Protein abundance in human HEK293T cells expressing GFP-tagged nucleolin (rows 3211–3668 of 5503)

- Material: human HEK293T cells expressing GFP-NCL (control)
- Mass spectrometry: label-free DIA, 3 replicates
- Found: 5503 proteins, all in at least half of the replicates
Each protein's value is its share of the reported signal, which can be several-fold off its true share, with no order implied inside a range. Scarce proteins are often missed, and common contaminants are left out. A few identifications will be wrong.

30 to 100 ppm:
Symbol	Protein
AAMDC	Mth938 domain-containing protein
ACADSB	Short/branched chain specific acyl-CoA dehydrogenase, mitochondrial
ACY1	Aminoacylase-1
ACYP1	Acylphosphatase-1
AFG2B	ATPase family gene 2 protein homolog B
AHCYL2	Adenosylhomocysteinase 3
ALAD	Delta-aminolevulinic acid dehydratase
ALDH4A1	Delta-1-pyrroline-5-carboxylate dehydrogenase, mitochondrial
ALKBH4	Alpha-ketoglutarate-dependent dioxygenase alkB homolog 4
AMFR	E3 ubiquitin-protein ligase AMFR
ANK3	Ankyrin-3
ANKS1A	Ankyrin repeat and SAM domain-containing protein 1A
AP1S2	AP-1 complex subunit sigma-2
AP3S1	AP-3 complex subunit sigma-1
APPL1	DCC-interacting protein 13-alpha
ARHGAP19	Rho GTPase-activating protein 19
ARID3B	AT-rich interactive domain-containing protein 3B
ARL2BP	ADP-ribosylation factor-like protein 2-binding protein
ARL8A	ADP-ribosylation factor-like protein 8A
ASCC1	Activating signal cointegrator 1 complex subunit 1
ASH2L	Set1/Ash2 histone methyltransferase complex subunit ASH2
ATG13	Autophagy-related protein 13
ATG9A	Autophagy-related protein 9A
ATP2C1	Calcium-transporting ATPase type 2C member 1
ATRX	Transcriptional regulator ATRX
B3GAT3	Galactosylgalactosylxylosylprotein 3-beta-glucuronosyltransferase 3
BABAM1	BRISC and BRCA1-A complex member 1
BAIAP2L1	BAR/IMD domain-containing adapter protein 2-like 1
BCOR	BCL-6 corepressor
BCR	Breakpoint cluster region protein
BLM	RecQ-like DNA helicase BLM
BOLA1	BolA-like protein 1
BORCS6	BLOC-1-related complex subunit 6
BRAP	BRCA1-associated protein
BRD4	Bromodomain-containing protein 4
BRK1	Protein BRICK1
BROX	BRO1 domain-containing protein BROX
BUD23	18S rRNA (guanine-N(7))-methyltransferase
C1orf122	Uncharacterized protein C1orf122
CARHSP1	Calcium-regulated heat-stable protein 1
CARMIL1	F-actin-uncapping protein LRRC16A
CBL	E3 ubiquitin-protein ligase CBL
CBX8	Chromobox protein homolog 8
CCDC137	Coiled-coil domain-containing protein 137
CCDC51	Mitochondrial potassium channel
CCDC97	Coiled-coil domain-containing protein 97
CCNH	Cyclin-H
CDX4	Homeobox protein CDX-4
CENPF	Centromere protein F
CEP44	Centrosomal protein of 44 kDa
CHAF1A	Chromatin assembly factor 1 subunit A
CHD1	Chromodomain-helicase-DNA-binding protein 1
CHML	Rab proteins geranylgeranyltransferase component A 2
CHMP1A	Charged multivesicular body protein 1a
CHTOP	Chromatin target of PRMT1 protein
CIAO1	Probable cytosolic iron-sulfur protein assembly protein CIAO1
CIAPIN1	Anamorsin
CLK2	Dual specificity protein kinase CLK2
CNOT2	CCR4-NOT transcription complex subunit 2
CNOT6	CCR4-NOT transcription complex subunit 6
COA4	Cytochrome c oxidase assembly factor 4 homolog, mitochondrial
COG5	Conserved oligomeric Golgi complex subunit 5
COMMD8	COMM domain-containing protein 8
COQ3	Ubiquinone biosynthesis O-methyltransferase, mitochondrial
COX15	Heme A synthase COX15
CPS1	Carbamoyl-phosphate synthase [ammonia], mitochondrial
CRAT	Carnitine O-acetyltransferase
CRYGD	Gamma-crystallin D
CST3	Cystatin-C
CUL4A	Cullin-4A
CUX1	Protein CASP
DACH1	Dachshund homolog 1
DDHD2	Triacylglycerol hydrolase DDHD2
DERL2	Derlin-2
DHRS11	Dehydrogenase/reductase SDR family member 11
DIP2B	Disco-interacting protein 2 homolog B
DLG1	Disks large homolog 1
DNM1	Dynamin-1
DPH2	2-(3-amino-3-carboxypropyl)histidine synthase subunit 2
DPP9	Dipeptidyl peptidase 9
DPY30	Protein dpy-30 homolog
ECSIT	Evolutionarily conserved signaling intermediate in Toll pathway, mitochondrial
ECT2	Protein ECT2
EIF2AK4	eIF-2-alpha kinase GCN2
EML2	Echinoderm microtubule-associated protein-like 2
ENO2	Gamma-enolase
ERCC2	General transcription and DNA repair factor IIH helicase subunit XPD
ERGIC1	Endoplasmic reticulum-Golgi intermediate compartment protein 1
EXOC3	Exocyst complex component 3
EXOC5	Exocyst complex component 5
FAM120B	Constitutive coactivator of peroxisome proliferator-activated receptor gamma
FBXO30	F-box only protein 30
FIGNL1	Fidgetin-like protein 1
FKBP15	FK506-binding protein 15
FLAD1	FAD synthase
FMNL2	Formin-like protein 2
FN3KRP	Ketosamine-3-kinase
FNTA	Protein farnesyltransferase/geranylgeranyltransferase type-1 subunit alpha
FSD1	Fibronectin type III and SPRY domain-containing protein 1
FXN	Frataxin, mitochondrial
FYTTD1	UAP56-interacting factor
GABPA	GA-binding protein alpha chain
GADD45GIP1	Large ribosomal subunit protein mL64
GALK2	N-acetylgalactosamine kinase
GCA	Grancalcin
GFPT2	Glutamine--fructose-6-phosphate aminotransferase [isomerizing] 2
GID8	Glucose-induced degradation protein 8 homolog
GK	Glycerol kinase
GLE1	mRNA export factor GLE1
GLYR1	Cytokine-like nuclear factor N-PAC
GMNN	Geminin
GNPAT	Dihydroxyacetone phosphate acyltransferase
GOLGA3	Golgin subfamily A member 3
GOLIM4	Golgi integral membrane protein 4
GOPC	Golgi-associated PDZ and coiled-coil motif-containing protein
GPAA1	GPI-anchor transamidase component GPAA1
GPATCH11	G patch domain-containing protein 11
GSK3B	Glycogen synthase kinase-3 beta
GTPBP3	5-taurinomethyluridine-[tRNA] synthase subunit GTPB3, mitochondrial
GUF1	Translation factor GUF1, mitochondrial
HAUS4	HAUS augmin-like complex subunit 4
HAUS6	HAUS augmin-like complex subunit 6
HCCS	Holocytochrome c-type synthase
HELZ	Probable helicase with zinc finger domain
HERC2	E3 ubiquitin-protein ligase HERC2
HINT2	Adenosine 5'-monophosphoramidase HINT2
HIRA	Protein HIRA
HMMR	Hyaluronan mediated motility receptor
HPF1	Histone PARylation factor 1
HSD17B11	Estradiol 17-beta-dehydrogenase 11
HSD17B8	(3R)-3-hydroxyacyl-CoA dehydrogenase
HSPA12A	Heat shock 70 kDa protein 12A
ICMT	Protein-S-isoprenylcysteine O-methyltransferase
IFT57	Intraflagellar transport protein 57 homolog
IGF1R	Insulin-like growth factor 1 receptor
IKBIP	Inhibitor of nuclear factor kappa-B kinase-interacting protein
IMP4	U3 small nucleolar ribonucleoprotein protein IMP4
IRAK1	Interleukin-1 receptor-associated kinase 1
ISCU	Iron-sulfur cluster assembly enzyme ISCU
KAT7	Histone acetyltransferase KAT7
KATNA1	Katanin p60 ATPase-containing subunit A1
KATNB1	Katanin p80 WD40 repeat-containing subunit B1
KCTD15	BTB/POZ domain-containing protein KCTD15
KCTD3	BTB/POZ domain-containing protein KCTD3
KCTD5	BTB/POZ domain-containing protein KCTD5
KDM3A	Lysine-specific demethylase 3A
KDM4A	Lysine-specific demethylase 4A
KIN	DNA/RNA-binding protein KIN17
KLHL22	Kelch-like protein 22
KTN1	Kinectin
L2HGDH	L-2-hydroxyglutarate dehydrogenase, mitochondrial
L3MBTL2	Lethal(3)malignant brain tumor-like protein 2
LEO1	RNA polymerase-associated protein LEO1
LGALS3	Galectin-3
LMF2	Lipase maturation factor 2
LNPK	Endoplasmic reticulum junction formation protein lunapark
LRPAP1	Alpha-2-macroglobulin receptor-associated protein
MAGED1	Melanoma-associated antigen D1
MAN2A1	Alpha-mannosidase 2
MAN2B1	Lysosomal alpha-mannosidase
MARCHF5	E3 ubiquitin-protein ligase MARCHF5
MED12	Mediator of RNA polymerase II transcription subunit 12
MED17	Mediator of RNA polymerase II transcription subunit 17
MED20	Mediator of RNA polymerase II transcription subunit 20
MED24	Mediator of RNA polymerase II transcription subunit 24
MEMO1	Protein MEMO1
MESD	LRP chaperone MESD
METTL1	tRNA (guanine-N(7)-)-methyltransferase
METTL16	RNA N(6)-adenosine-methyltransferase METTL16
METTL3	N(6)-adenosine-methyltransferase catalytic subunit METTL3
METTL5	rRNA N(6)-adenosine-methyltransferase METTL5
MFAP1	Microfibrillar-associated protein 1
MICU2	Calcium uptake protein 2, mitochondrial
MIPEP	Mitochondrial intermediate peptidase
MKRN2	E3 ubiquitin-protein ligase makorin-2
MLLT1	Protein ENL
MRPL27	Large ribosomal subunit protein bL27m
MRPL28	Large ribosomal subunit protein bL28m
MRPL45	Large ribosomal subunit protein mL45
MRPL9	Large ribosomal subunit protein bL9m
MRPS18A	Large ribosomal subunit protein mL66
MRPS24	Small ribosomal subunit protein uS3m
MRPS25	Small ribosomal subunit protein mS25
MRTFA	Myocardin-related transcription factor A
MSTO1	Protein misato homolog 1
MTMR2	Phosphatidylinositol-3,5-bisphosphate 3-phosphatase MTMR2
MTX1	Metaxin-1
MYO5A	Unconventional myosin-Va
NAF1	H/ACA ribonucleoprotein complex non-core subunit NAF1
NDUFA12	NADH dehydrogenase [ubiquinone] 1 alpha subcomplex subunit 12
NDUFA6	NADH dehydrogenase [ubiquinone] 1 alpha subcomplex subunit 6
NDUFAF2	NADH dehydrogenase [ubiquinone] 1 alpha subcomplex assembly factor 2
NEK7	Serine/threonine-protein kinase Nek7
NELFB	Negative elongation factor B
NFYA	Nuclear transcription factor Y subunit alpha
NHERF1	Na(+)/H(+) exchange regulatory cofactor NHE-RF1
NHERF2	Na(+)/H(+) exchange regulatory cofactor NHE-RF2
NIBAN2	Protein Niban 2
NKX2-5	Homeobox protein Nkx-2.5
NME3	Nucleoside diphosphate kinase 3
NME6	Nucleoside diphosphate kinase 6
NOCT	Nocturnin
NOL12	Nucleolar protein 12
NOL7	U3 small nucleolar RNA-associated protein NOL7
NUB1	NEDD8 ultimate buster 1
NUDT16L1	Tudor-interacting repair regulator protein
OPA1	Dynamin-like GTPase OPA1, mitochondrial
ORC3	Origin recognition complex subunit 3
OSBPL1A	Oxysterol-binding protein-related protein 1
OXA1L	Mitochondrial inner membrane protein OXA1L
P4HA1	Prolyl 4-hydroxylase subunit alpha-1
PAK1	Serine/threonine-protein kinase PAK 1
PAPSS2	Bifunctional 3'-phosphoadenosine 5'-phosphosulfate synthase 2
PC	Pyruvate carboxylase, mitochondrial
PCID2	PCI domain-containing protein 2
PDIA5	Protein disulfide-isomerase A5
PDP1	[Pyruvate dehydrogenase [acetyl-transferring]]-phosphatase 1, mitochondrial
PDS5B	Sister chromatid cohesion protein PDS5 homolog B
PHF10	PHD finger protein 10
PHF3	PHD finger protein 3
PHKA2	Phosphorylase b kinase regulatory subunit alpha, liver isoform
PIGG	GPI ethanolamine phosphate transferase 2, catalytic subunit
PIGK	GPI-anchor transamidase
PIGT	GPI-anchor transamidase component PIGT
PIR	Pirin
PLPBP	Pyridoxal phosphate homeostasis protein
PODXL	Podocalyxin
POLR3B	DNA-directed RNA polymerase III subunit RPC2
POLR3C	DNA-directed RNA polymerase III subunit RPC3
POLR3G	DNA-directed RNA polymerase III subunit RPC7
POMGNT2	Protein O-linked-mannose beta-1,4-N-acetylglucosaminyltransferase 2
POU2F1	POU domain, class 2, transcription factor 1
PPCS	Phosphopantothenate--cysteine ligase
PPP1R10	Serine/threonine-protein phosphatase 1 regulatory subunit 10
PPP2R1B	Serine/threonine-protein phosphatase 2A 65 kDa regulatory subunit A beta isoform
PPP4R3B	Serine/threonine-protein phosphatase 4 regulatory subunit 3B
PRC1	Protein regulator of cytokinesis 1
PREB	Guanine nucleotide-exchange factor SEC12
PRKAR2B	cAMP-dependent protein kinase type II-beta regulatory subunit
PTGFRN	Prostaglandin F2 receptor negative regulator
PTGR2	Prostaglandin reductase 2
PTPMT1	Phosphatidylglycerophosphatase and protein-tyrosine phosphatase 1
PTPN23	Tyrosine-protein phosphatase non-receptor type 23
PTPRA	Receptor-type tyrosine-protein phosphatase alpha
PTPRF	Receptor-type tyrosine-protein phosphatase F
PTRH2	Peptidyl-tRNA hydrolase 2, mitochondrial
PWWP2A	PWWP domain-containing protein 2A
QNG1	Queuosine 5'-phosphate N-glycosylase/hydrolase
QSER1	Glutamine and serine-rich protein 1
R3HDM1	R3H domain-containing protein 1
RAB10	Ras-related protein Rab-10
RAB32	Ras-related protein Rab-32
RAB33B	Ras-related protein Rab-33B
RAB4A	Ras-related protein Rab-4A
RAB5A	Ras-related protein Rab-5A
RABEP1	Rab GTPase-binding effector protein 1
RABGAP1	Rab GTPase-activating protein 1
RAD23A	UV excision repair protein RAD23 homolog A
RAD51C	DNA repair protein RAD51 homolog 3
RAD54L2	Helicase ARIP4
RAI14	Ankycorbin
RAP2C	Ras-related protein Rap-2c
RAPGEF6	Rap guanine nucleotide exchange factor 6
RASA1	Ras GTPase-activating protein 1
RBM15B	Putative RNA-binding protein 15B
RBM3	RNA-binding protein 3
RBM6	RNA-binding protein 6
RBMS1	RNA-binding motif, single-stranded-interacting protein 1
RDH14	Retinol dehydrogenase 14
RFK	Riboflavin kinase
RFLNB	Refilin-B
RIPOR1	Rho family-interacting cell polarization regulator 1
RNASEH2B	Ribonuclease H2 subunit B
RNASET2	Ribonuclease T2
RNF113A	E3 ubiquitin-protein ligase RNF113A
RNF214	RING finger protein 214
RPS29	Small ribosomal subunit protein uS14
RUSF1	RUS family member 1
SACS	Sacsin
SATB2	DNA-binding protein SATB2
SCML2	Sex comb on midleg-like protein 2
SETD7	Histone-lysine N-methyltransferase SETD7
SFSWAP	Splicing factor, suppressor of white-apricot homolog
SGSH	N-sulphoglucosamine sulphohydrolase
SH3BP1	SH3 domain-binding protein 1
SH3GLB2	Endophilin-B2
SLAIN2	SLAIN motif-containing protein 2
SLC16A1	Monocarboxylate transporter 1
SLC1A3	Excitatory amino acid transporter 1
SLC25A20	Mitochondrial carnitine/acylcarnitine carrier protein
SLC30A1	Proton-coupled zinc antiporter SLC30A1
SLC6A6	Sodium- and chloride-dependent taurine transporter
SMARCAL1	SWI/SNF-related matrix-associated actin-dependent regulator of chromatin subfamily A-like protein 1
SMARCD1	SWI/SNF-related matrix-associated actin-dependent regulator of chromatin subfamily D member 1
SMARCD2	SWI/SNF-related matrix-associated actin-dependent regulator of chromatin subfamily D member 2
SMG8	Nonsense-mediated mRNA decay factor SMG8
SNAP29	Synaptosomal-associated protein 29
SNCA	Alpha-synuclein
SNX17	Sorting nexin-17
SPAG7	Sperm-associated antigen 7
SPEN	Msx2-interacting protein
SRC	Proto-oncogene tyrosine-protein kinase Src
SRRM1	Serine/arginine repetitive matrix protein 1
STRN4	Striatin-4
STX4	Syntaxin-4
STX5	Syntaxin-5
STX7	Syntaxin-7
STXBP2	Syntaxin-binding protein 2
SUCLA2	Succinate--CoA ligase [ADP-forming] subunit beta, mitochondrial
SUN1	SUN domain-containing protein 1
TAPT1	Transmembrane anterior posterior transformation protein 1 homolog
TARBP1	tRNA (guanosine(18)-2'-O)-methyltransferase TARBP1
TBC1D23	TBC1 domain family member 23
TBC1D9B	TBC1 domain family member 9B
TES	Testin
TEX264	Testis-expressed protein 264
TFB2M	Dimethyladenosine transferase 2, mitochondrial
TIMM10	Mitochondrial import inner membrane translocase subunit Tim10
TIMM9	Mitochondrial import inner membrane translocase subunit Tim9
TJAP1	Tight junction-associated protein 1
TLE4	Transducin-like enhancer protein 4
TMED1	Transmembrane emp24 domain-containing protein 1
TMED3	Transmembrane emp24 domain-containing protein 3
TMEM214	Transmembrane protein 214
TMEM65	Transmembrane protein 65
TMEM9	Proton-transporting V-type ATPase complex assembly regulator TMEM9
TMT1A	Thiol S-methyltransferase TMT1A
TMX2	Thioredoxin-related transmembrane protein 2
TOP3B	DNA topoisomerase 3-beta-1
TOR1A	Torsin-1A
TOR1B	Torsin-1B
TPP2	Tripeptidyl-peptidase 2
TPX2	Targeting protein for Xklp2
TRABD	TraB domain-containing protein
TRAM1	Translocating chain-associated membrane protein 1
TRIM65	E3 ubiquitin-protein ligase TRIM65
TRIP4	Activating signal cointegrator 1
TRMT11	tRNA (guanine(10)-N(2))-methyltransferase TRMT11
TSEN15	tRNA-splicing endonuclease subunit Sen15
TSNAX	Translin-associated protein X
TSPAN6	Tetraspanin-6
TTC27	Tetratricopeptide repeat protein 27
TUT4	Terminal uridylyltransferase 4
TXNRD2	Thioredoxin reductase 2, mitochondrial
UBAC1	Ubiquitin-associated domain-containing protein 1
UBQLN4	Ubiquilin-4
UBR2	E3 ubiquitin-protein ligase UBR2
UBR7	Putative E3 ubiquitin-protein ligase UBR7
UBXN6	UBX domain-containing protein 6
USP34	Ubiquitin carboxyl-terminal hydrolase 34
USP48	Ubiquitin carboxyl-terminal hydrolase 48
UTP11	Probable U3 small nucleolar RNA-associated protein 11
VIRMA	Protein virilizer homolog
VPS16	Vacuolar protein sorting-associated protein 16 homolog
VPS35L	VPS35 endosomal protein-sorting factor-like
VPS37C	Vacuolar protein sorting-associated protein 37C
VPS52	Vacuolar protein sorting-associated protein 52 homolog
VPS72	Vacuolar protein sorting-associated protein 72 homolog
VTI1B	Vesicle transport through interaction with t-SNAREs homolog 1B
WAC	WW domain-containing adapter protein with coiled-coil
WAPL	Wings apart-like protein homolog
WASL	Actin nucleation-promoting factor WASL
WDR55	WD repeat-containing protein 55
WDR73	Integrator complex assembly factor WDR73
WNK1	Serine/threonine-protein kinase WNK1
YEATS2	YEATS domain-containing protein 2
ZBTB33	Transcriptional regulator Kaiso
ZC3H13	Zinc finger CCCH domain-containing protein 13
ZFX	Zinc finger X-chromosomal protein
ZMIZ1	Zinc finger MIZ domain-containing protein 1
ZNF687	Zinc finger protein 687
ZNFX1	NFX1-type zinc finger-containing protein 1

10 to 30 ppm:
Gene	Protein
ABRAXAS2	BRISC complex subunit Abraxas 2
ACAP2	Arf-GAP with coiled-coil, ANK repeat and PH domain-containing protein 2
AHCTF1	Protein ELYS
AKT1	RAC-alpha serine/threonine-protein kinase
ALG2	Alpha-1,3/1,6-mannosyltransferase ALG2
AMZ2	Archaemetzincin-2
ANO10	Anoctamin-10
ARID4B	AT-rich interactive domain-containing protein 4B
ASCC2	Activating signal cointegrator 1 complex subunit 2
ATP11B	Phospholipid-transporting ATPase IF
ATP6AP2	Renin receptor
ATP6V1H	V-type proton ATPase subunit H
BAG5	BAG family molecular chaperone regulator 5
BAIAP2	BAR/IMD domain-containing adapter protein 2
BAZ2A	Bromodomain adjacent to zinc finger domain protein 2A
CCNK	Cyclin-K
CELF2	CUGBP Elav-like family member 2
CNPY4	Protein canopy homolog 4
CPT1A	Carnitine O-palmitoyltransferase 1, liver isoform
CTIF	CBP80/20-dependent translation initiation factor
CWC22	Pre-mRNA-splicing factor CWC22 homolog
DCK	Deoxycytidine kinase
DFFB	DNA fragmentation factor subunit beta
DIAPH2	Protein diaphanous homolog 2
ECD	Protein ecdysoneless homolog
ENDOD1	Endonuclease domain-containing 1 protein
ERBIN	Erbin
FBXW11	F-box/WD repeat-containing protein 11
GATC	Glutamyl-tRNA(Gln) amidotransferase subunit C, mitochondrial
GLCCI1	Glucocorticoid-induced transcript 1 protein
HEATR5B	HEAT repeat-containing protein 5B
JUN	Transcription factor Jun
KDSR	3-ketodihydrosphingosine reductase
KIF20A	Kinesin-like protein KIF20A
KIF21A	Kinesin-like protein KIF21A
MEX3A	RNA-binding protein MEX3A
MPV17L2	Mpv17-like protein 2
MRPL48	Large ribosomal subunit protein mL48
MRPS30	Large ribosomal subunit protein mL65
MYO10	Unconventional myosin-X
NAT14	Probable N-acetyltransferase 14
NCOR2	Nuclear receptor corepressor 2
NOA1	Nitric oxide-associated protein 1
NUMB	Protein numb homolog
OTUD5	OTU domain-containing protein 5
PASK	PAS domain-containing serine/threonine-protein kinase
PDE6D	Retinal rod rhodopsin-sensitive cGMP 3',5'-cyclic phosphodiesterase subunit delta
PEX11B	Peroxisomal membrane protein 11B
PIK3R2	Phosphatidylinositol 3-kinase regulatory subunit beta
POLR3D	DNA-directed RNA polymerase III subunit RPC4
POMK	Protein O-mannose kinase
PRMT6	Protein arginine N-methyltransferase 6
PTK2	Focal adhesion kinase 1
Q6ZSR9	Uncharacterized protein FLJ45252
R3HCC1	R3H and coiled-coil domain-containing protein 1
RABEP2	Rab GTPase-binding effector protein 2
RBP1	Retinol-binding protein 1
RFX5	DNA-binding protein RFX5
RNF126	E3 ubiquitin-protein ligase RNF126
RPAP2	Putative RNA polymerase II subunit B1 CTD phosphatase RPAP2
SCAMP1	Secretory carrier-associated membrane protein 1
SDHC	Succinate dehydrogenase cytochrome b560 subunit, mitochondrial
SEC16A	Protein transport protein Sec16A
SETDB1	Histone-lysine N-methyltransferase SETDB1
SLC30A9	Proton-coupled zinc antiporter SLC30A9, mitochondrial
SMG9	Nonsense-mediated mRNA decay factor SMG9
SNIP1	Smad nuclear-interacting protein 1
SPECC1L	Cytospin-A
SPTLC2	Serine palmitoyltransferase 2
STX8	Syntaxin-8
SUZ12	Polycomb protein SUZ12
TANGO6	Transport and Golgi organization protein 6 homolog
TAOK3	Serine/threonine-protein kinase TAO3
THAP11	THAP domain-containing protein 11
TMCO1	Calcium load-activated calcium channel
TTC9C	Tetratricopeptide repeat protein 9C
UQCC1	Ubiquinol-cytochrome c reductase complex assembly factor 1
USP22	Ubiquitin carboxyl-terminal hydrolase 22
UTRN	Utrophin
VPS33B	Vacuolar protein sorting-associated protein 33B
VPS50	Syndetin
WIPF2	WAS/WASL-interacting protein family member 2
ZBTB10	Zinc finger and BTB domain-containing protein 10
ZFAND6	AN1-type zinc finger protein 6
ZNF281	Zinc finger protein 281
ZNF318	Zinc finger protein 318